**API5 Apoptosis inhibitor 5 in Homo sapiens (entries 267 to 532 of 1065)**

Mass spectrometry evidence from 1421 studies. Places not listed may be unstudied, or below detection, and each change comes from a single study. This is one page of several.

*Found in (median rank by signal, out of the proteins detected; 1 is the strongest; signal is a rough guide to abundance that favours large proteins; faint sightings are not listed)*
Mast97 cells  #930 of 8700 (1 study)
OVCAR-3 cells  #860 of 7300 (3 studies, 840 to 950)
ARPE-19 cells  #810 of 6600 (2 studies, 730 to 900)
MCF7 and T47D cells  #860 of 7400 (1 study)
SK-MEL-2 cells  #810 of 6600 (1 study)
thymus  #560 of 3100 (1 study)
DU145 cells  #800 of 6200 (2 studies, 740 to 860)
92-1 cells  #550 of 2900 (1 study)
PL-21 cells  #770 of 5700 (1 study)
SCC13 cells  #670 of 4400 (1 study)
H460 cells  #700 of 4800 (2 studies, 440 to 970)
GAMG cells  #850 of 7000 (2 studies, 780 to 920)
HCCLM3 cells  #780 of 5800 (1 study)
hTERT RPE-1 cells  #860 of 7100 (3 studies, 850 to 970)
Kasumi-1 cells  #680 of 4500 (3 studies, 630 to 2600)
Caco-2 cells (Homo sapiens with Severe acute respiratory syndrome coronavirus 2)  #730 of 5100 (4 studies, 620 to 780)
activated CD4+ T cells  #600 of 3400 (1 study)
U251 cells  #760 of 5400 (3 studies, 260 to 1100)
umbilical vein endothelial cells  #750 of 5400 (5 studies, 470 to 1300)
A549 cells  #810 of 6200 (31 studies, middle half 620 to 950)
ChiPS4 cells  #640 of 3900 (1 study)
placenta barrier model  #860 of 7000 (1 study)
SK-N-SH cells (Homo sapiens with Severe acute respiratory syndrome coronavirus 2)  #700 of 4600 (1 study)
BT-549 cells  #790 of 5900 (4 studies, 390 to 980)
A549-ACE2 cells  #780 of 5700 (3 studies, 510 to 1100)
HFF-1 cells (Homo sapiens with Human betaherpesvirus 5)  #730 of 5100 (1 study)
VM-Cub-1 cells  #510 of 2400 (1 study)
melanoma  #890 of 7300 (3 studies, 550 to 1200)
MD55A3 cells  #910 of 7700 (1 study)
iPSC-derived cardiomyocytes  #710 of 4600 (8 studies, middle half 560 to 920)
GSC456 glioblastoma stem cells  #870 of 7000 (1 study)
iPSC-derived podocytes  #610 of 3400 (1 study)
pancreatic islets  #710 of 4700 (3 studies, 630 to 1100)
HEL cells  #780 of 5500 (1 study)
HFFF2 cells (Homo sapiens with Human betaherpesvirus 5)  #860 of 6800 (1 study)
SF188 cells  #550 of 2800 (1 study)
iPSC-derived microglia  #850 of 6500 (3 studies, 760 to 1400)
fibroblasts  #800 of 5700 (6 studies, 540 to 1400)
NCI-H1650 cells  #610 of 3300 (1 study)
exocrine pancreas  #800 of 5800 (2 studies, 750 to 860)
pancreatic duct-like organoids  #760 of 5200 (2 studies, 680 to 840)
iPSC-derived neurons  #870 of 6800 (6 studies, 270 to 2600)
ML-2 cells  #810 of 5800 (1 study)
QH cells  #630 of 3500 (1 study)
A549-ACE2 cells (Homo sapiens with Severe acute respiratory syndrome coronavirus 2)  #800 of 5700 (3 studies, 510 to 1200)
neuroepithelial stem cells  #600 of 3200 (1 study)
OVCAR-8 cells  #830 of 6000 (3 studies, 730 to 1300)
KCNR cells  #1000 of 8700 (1 study)
Huh1 cells  #820 of 5900 (2 studies, 740 to 890)
KM12L4a cells  #800 of 5600 (1 study)
LN-229 cells  #570 of 2900 (1 study)
intermediate monocytes  #690 of 4100 (1 study)
cardiac endothelial cells  #980 of 8400 (1 study)
articular chondrocytes  #910 of 7200 (1 study)
LM2 cells  #920 of 7400 (1 study)
Hs 578T cells  #810 of 5600 (2 studies, 780 to 840)
H4 cells  #770 of 5100 (1 study)
T cells  #660 of 3700 (7 studies, 540 to 1200)
T47D cells  #700 of 4300 (8 studies, middle half 560 to 760)
frontal lobe  #590 of 3000 (1 study)
lentoid bodies  #1000 of 8700 (1 study)
kidney tubular epithelial cells  #1000 of 9200 (1 study)
iPSC-derived cortical neurons  #800 of 5500 (2 studies, 610 to 1000)
NUGC cells  #520 of 2200 (1 study)
U937 cells  #830 of 5800 (5 studies, 660 to 1100)
pericytes (Homo sapiens with Human immunodeficiency virus 1 with Severe acute respiratory syndrome coronavirus 2)  #880 of 6500 (1 study)
limbal epithelial stem cells  #700 of 4100 (1 study)
trophoblast stem cells  #790 of 5200 (2 studies, 570 to 1000)
KM12 cells  #810 of 5500 (2 studies, 450 to 1200)
A1847 cells  #730 of 4400 (1 study)
SNU-423 cells  #890 of 6600 (1 study)
Ewing sarcoma cells  #940 of 7300 (1 study)
glioblastoma cells  #780 of 5000 (6 studies, 650 to 1100)
MCF10A cells  #740 of 4500 (10 studies, middle half 550 to 870)
patient-derived glioblastoma cells  #710 of 4100 (1 study)
hematopoietic stem cells  #650 of 3500 (1 study)
liver endothelial cells  #1000 of 8400 (1 study)
SW48 cells  #640 of 3400 (1 study)
prostate cancer cells  #750 of 4500 (4 studies, 550 to 1200)
SIG-M5 cells  #850 of 5800 (1 study)
THP-1 cells  #740 of 4400 (19 studies, middle half 560 to 840)
jejunal enteroids  #920 of 6700 (1 study)
WPMY-1 cells  #620 of 3100 (1 study)
MNT-1 cells  #850 of 5800 (2 studies, 750 to 950)
MRC-5 cells  #770 of 4700 (2 studies, 600 to 940)
Burkitt lymphoma tumor  #780 of 4900 (1 study)
HFFF-TERT fibroblasts  #940 of 6900 (2 studies, 800 to 1100)
HEL92.1.7 cells  #860 of 5800 (1 study)
HPB-ALL cells  #650 of 3200 (1 study)
endothelial colony forming cells  #1000 of 8300 (1 study)
451Lu cells  #720 of 4000 (1 study)
urothelial cells (Homo sapiens with BK polyomavirus)  #1000 of 7500 (1 study)
ovarian tumor  #980 of 7300 (3 studies, 840 to 1200)
nasal mucosa  #720 of 4000 (1 study)
Panc-1 cells  #860 of 5600 (8 studies, middle half 720 to 890)
dentate gyrus  #800 of 4900 (1 study)
HFFF-TERT fibroblasts (Homo sapiens with Vaccinia virus)  #960 of 6900 (2 studies, 810 to 1100)
giant cell tumor of bone cells  #970 of 7000 (1 study)
LOUCY cells  #700 of 3600 (1 study)
HBEC3-KT cells  #780 of 4600 (1 study)
bone marrow mesenchymal stem cells  #860 of 5500 (2 studies, 520 to 1200)
MRC-5 cells (Homo sapiens with Simian adenovirus Y25 with Severe acute respiratory syndrome coronavirus 2)  #890 of 5900 (1 study)
U2OS cells  #810 of 4800 (20 studies, middle half 630 to 900)
HepG2 cells  #890 of 5800 (21 studies, middle half 810 to 1000)
cerebellar cortex  #450 of 1500 (1 study)
LS1034 cells  #1000 of 7900 (1 study)
HSC-6 cells  #670 of 3200 (1 study)
UT-7 cells  #900 of 5900 (1 study)
pericytes (Homo sapiens with Severe acute respiratory syndrome coronavirus 2)  #950 of 6500 (1 study)
AMO-1 cells  #740 of 3900 (2 studies, 600 to 880)
MKN cells  #560 of 2200 (1 study)
cardiac organoids  #860 of 5200 (2 studies)
MOLM-13 cells  #830 of 4800 (4 studies, 660 to 1200)
SW1710 cells  #600 of 2500 (1 study)
TEX cells  #980 of 6800 (1 study)
blood outgrowth endothelial cells  #1100 of 8300 (1 study)
NCH82 cells  #610 of 2600 (1 study)
transplanted colon organoids  #820 of 4700 (1 study)
ACH-3P cells  #610 of 2600 (1 study)
AC16 cells (Homo sapiens with Severe acute respiratory syndrome coronavirus 2)  #790 of 4400 (1 study)
aortic endothelial cells  #940 of 6100 (2 studies, 870 to 1000)
renal proximal tubular epithelial cells (Homo sapiens with BK polyomavirus)  #1000 of 7500 (1 study)
cancer-associated fibroblasts  #990 of 6700 (2 studies, 720 to 1300)
OMM2.5 cells  #700 of 3400 (1 study)
1411H cells  #550 of 2100 (1 study)
N/TERT keratinocytes  #830 of 4700 (1 study)
OV231 cells  #1000 of 7200 (1 study)
mammary xenograft tumor (Homo sapiens with Mus musculus)  #1100 of 8100 (1 study)
CD8+ T cell clones  #650 of 2800 (1 study)
urothelial cells  #1100 of 7500 (1 study)
blastocyst  #920 of 5800 (1 study)
NCI-H1975 cells  #900 of 5500 (2 studies, 650 to 1200)
iPSC-derived astrocytes  #1000 of 6800 (4 studies, 800 to 2500)
ovarian carcinoma  #810 of 4400 (1 study)
SUP-T1 cells  #630 of 2700 (2 studies, 570 to 700)
MDA-MB-436 cells  #500 of 1600 (1 study)
H1299 cells  #1000 of 7300 (3 studies, 610 to 1200)
brain microvascular endothelial cells  #860 of 4900 (5 studies, 760 to 940)
midbrain organoids  #810 of 4400 (2 studies, 450 to 1200)
IMR-90 cells  #1100 of 7500 (1 study)
differentiated neurons  #700 of 3200 (1 study)
renal proximal tubular epithelial cells  #1100 of 7500 (1 study)
SCC-25 cells  #700 of 3300 (1 study)
hCMEC/D3 cells  #920 of 5500 (2 studies, 770 to 1100)
breast cell lines  #600 of 2300 (1 study)
HCC1937 cells  #790 of 4100 (1 study)
SK-MEL-239 cells  #850 of 4700 (1 study)
thyroid gland  #780 of 4000 (3 studies, 120 to 1100)
P12-ICHIKAWA cells  #720 of 3300 (1 study)
RT-112 cells  #630 of 2600 (2 studies, 390 to 880)
ABC-1 cells  #720 of 3300 (1 study)
HFFF2 cells  #1000 of 6700 (1 study)
lymphoblastoid cells  #760 of 3600 (2 studies, 600 to 910)
luminal progenitor cells  #970 of 5800 (1 study)
MDA-MB-231 cells  #820 of 4200 (39 studies, middle half 650 to 980)
CD8+ T cells  #650 of 2600 (3 studies, 630 to 720)
BPH1 cells  #510 of 1600 (1 study)
mesangial cells  #1100 of 6800 (1 study)
Huh7 xenograft tumor (Homo sapiens with Mus musculus)  #850 of 4400 (1 study)
Huh7 cells (Homo sapiens with MERS coronavirus)  #1100 of 6900 (1 study)
Huh-7 Lunet cells  #670 of 2700 (1 study)
Hep3B2.1-7 cells  #1000 of 6600 (1 study)
SK-HEP-1 cells  #780 of 3600 (1 study)
differentiated neural progenitor cells  #1000 of 5900 (1 study)
THP-1 macrophages  #900 of 4800 (8 studies, middle half 880 to 1400)
stem cell-derived cardiomyocyte aggregates  #810 of 4000 (1 study)
iPSC-derived endothelial cells  #1100 of 6700 (1 study)
valve interstitial cells  #1100 of 7600 (1 study)
THP-1 cells (Homo sapiens with Semliki Forest virus)  #910 of 4900 (1 study)
bone marrow stromal stem cells  #790 of 3700 (1 study)
UPMM3 cells  #740 of 3200 (1 study)
vertebra bone marrow  #960 of 5400 (1 study)
adipose-derived stem cells  #720 of 3100 (1 study)
MDA-MB-415 cells  #830 of 4000 (1 study)
colon organoids  #760 of 3300 (3 studies, 580 to 770)
OE33 cells  #890 of 4600 (2 studies, 510 to 1300)
hepatic progenitor cells  #760 of 3400 (1 study)
UPMM2 cells  #720 of 3000 (1 study)
SW480 and SW620 cells  #800 of 3700 (1 study)
neuroblastoma cells  #520 of 1600 (3 studies, 460 to 560)
SGBS preadipocytes  #670 of 2600 (1 study)
CHLA-266 cells  #690 of 2700 (1 study)
OCI-AML3 cells  #940 of 5100 (2 studies, 900 to 980)
RC-K8 cells  #1200 of 7800 (1 study)
JJN-3 cells  #1200 of 8400 (1 study)
pelvis bone marrow  #980 of 5500 (1 study)
naive pluripotent stem cells  #870 of 4300 (1 study)
2102Ep cells  #750 of 3200 (1 study)
Caco-2 cells  #930 of 4900 (6 studies, 660 to 2000)
dermal lymphatic endothelial cells  #910 of 4600 (1 study)
synovial membrane  #1100 of 7000 (1 study)
kidney tubules  #940 of 5000 (1 study)
PL45 cells  #670 of 2500 (1 study)
HK-2 cells  #910 of 4600 (2 studies, 770 to 1100)
tumor pericytes  #1000 of 5600 (1 study)
myocardium  #1000 of 6000 (1 study)
umbilical cord blood  #630 of 2200 (1 study)
pancreatic stellate cells  #710 of 2800 (2 studies, 520 to 900)
LNCaP cells  #950 of 5000 (8 studies, middle half 830 to 1200)
BeWo b30 cells  #860 of 4000 (1 study)
HT-1080 cells  #920 of 4600 (4 studies, 510 to 1300)
endothelial cells  #700 of 2700 (2 studies, 480 to 910)
iPSC-derived cardioids  #920 of 4600 (1 study)
CCRF-CEM cells  #820 of 3600 (1 study)
OMM2.3 cells  #780 of 3300 (1 study)
iPSC-derived myoblasts  #1000 of 5700 (1 study)
ALL-SIL cells  #780 of 3300 (1 study)
SET-2 cells  #1000 of 5900 (1 study)
vertebra  #1000 of 5700 (1 study)
meibomian gland carcinoma cells  #840 of 3800 (1 study)
OE19 cells  #780 of 3200 (1 study)
BT-20 cells  #1100 of 6000 (2 studies, 1000 to 1100)
keratinocytes  #880 of 4100 (6 studies, 810 to 1300)
astrocytes  #870 of 4000 (3 studies, 710 to 1300)
C-28/I2 cells  #860 of 3800 (1 study)
CuFi-5 cells  #850 of 3700 (1 study)
low-density neutrophils  #800 of 3200 (1 study)
RH36 cells  #910 of 4300 (1 study)
SK-N-BE(2)-C cells  #960 of 4700 (1 study)
hepatocyte-like cells  #800 of 3300 (1 study)
acute myeloid leukemia cells  #920 of 4300 (1 study)
skin-derived mast cells  #900 of 4100 (1 study)
breast tumor  #860 of 3700 (8 studies, middle half 780 to 1000)
trophectoderm stem cells  #780 of 3000 (1 study)
C-33 A cells  #520 of 1400 (1 study)
MDA-MB-435 cells  #640 of 2000 (1 study)
HSMM-C3 cells  #910 of 4100 (1 study)
bone marrow plasma cells  #1000 of 4900 (2 studies, 890 to 1100)
nasal epithelium ALI culture (Homo sapiens with Severe acute respiratory syndrome coronavirus 2)  #930 of 4300 (1 study)
jejunal mucosa  #1100 of 6400 (1 study)
HL-60 cells  #880 of 3800 (5 studies, 400 to 990)
PEER cells  #830 of 3400 (1 study)
HepAD38 cells  #940 of 4400 (1 study)
iPSC-derived astrocytes (Homo sapiens with JC polyomavirus)  #1200 of 7600 (1 study)
HFE cells  #580 of 1700 (1 study)
nasal epithelium ALI culture  #940 of 4300 (1 study)
pancreatic tumor epithelium  #810 of 3200 (1 study)
spleen  #820 of 3200 (1 study)
iPSC-derived midbrain dopaminergic neurons  #1200 of 6800 (2 studies, 970 to 1400)
MCF-7 cells  #960 of 4400 (34 studies, middle half 760 to 1100)
HFF-1 cells  #990 of 4700 (4 studies, 820 to 1500)
colorectal adenoma  #1000 of 5200 (2 studies, 420 to 1700)
HPNE cells  #1000 of 4900 (1 study)
AsPC-1 cells  #920 of 4000 (3 studies, 840 to 1000)
UPMD2 cells  #820 of 3200 (1 study)
skull bone marrow  #970 of 4300 (1 study)
gingival fibroblasts (Homo sapiens with Human alphaherpesvirus 1)  #1100 of 5200 (1 study)
RPMI-8226 cells  #1000 of 4900 (3 studies, 660 to 1100)
lung tumor  #1000 of 4700 (5 studies, 860 to 1700)
Huh7 cells (Homo sapiens with Zika virus)  #630 of 1800 (1 study)
mature monocyte-derived dendritic cells  #910 of 3800 (1 study)
LM3 cells  #1100 of 5300 (1 study)
coronary artery endothelial cells  #930 of 3900 (4 studies, 820 to 2300)
EBC-1 cells  #1100 of 5000 (2 studies, 990 to 1100)
KARPAS-45 cells  #870 of 3400 (1 study)
liver metastasis  #1300 of 7000 (1 study)
CHP-212 cells  #660 of 1900 (1 study)
aortic smooth muscle cells  #1100 of 5300 (1 study)
glioblastoma stem cells  #820 of 2900 (2 studies, 670 to 960)
proximal tubular epithelial cells  #1200 of 6400 (1 study)
HFFF-TERT fibroblasts (Homo sapiens with Human betaherpesvirus 5)  #1300 of 7000 (2 studies, 1200 to 1300)
A549 cells (Homo sapiens with Severe acute respiratory syndrome coronavirus 2)  #970 of 4100 (4 studies, 760 to 1100)
air-liquid interface bronchial epithelial cultures (Homo sapiens with Rhinovirus C)  #660 of 1900 (1 study)
U-87 MG cells  #1100 of 5200 (4 studies, 530 to 1700)
HMy2.C1R cells  #1300 of 7700 (1 study)
PEO1 cells  #1200 of 6300 (1 study)